== Trypanosoma cruzi Tc00.1047053511047.40 – NADH-cytochrome b5 reductase ==

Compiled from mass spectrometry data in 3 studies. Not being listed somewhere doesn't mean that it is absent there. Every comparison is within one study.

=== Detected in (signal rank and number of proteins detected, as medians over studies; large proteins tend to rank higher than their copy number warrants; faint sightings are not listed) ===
- epimastigotes  no. 200 of 7500 (1 study)
- trypomastigotes  no. 460 of 3400 (1 study)
- amastigotes  no. 720 of 4700 (1 study)
- cultured cells  no. 580 of 2600 (2 studies, 300 to 860)
- cultured cells  no. 580 of 1900 (1 study)
- cultured cells (Trypanosoma cruzi with Rattus norvegicus)  no. 1600 of 3100 (1 study)

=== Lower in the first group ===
- amastigote vs epimastigote stage, in Trypanosoma cruzi CL Brener parasites: 4.6-fold (n=8)
- amastigotes vs epimastigotes, in Trypanosoma cruzi Sylvio X10 amastigotes purified from infected H9-C2 cardiomyocyte cultures vs Trypanosoma cruzi Sylvio X10 epimastigotes from axenic culture: 2.4-fold (n=4)
- cell-derived trypomastigotes vs epimastigotes, in Trypanosoma cruzi Sylvio X10 cell culture-derived trypomastigotes from infected H9-C2 cardiomyocyte cultures vs Trypanosoma cruzi Sylvio X10 epimastigotes from axenic culture: 1.6-fold (n=4)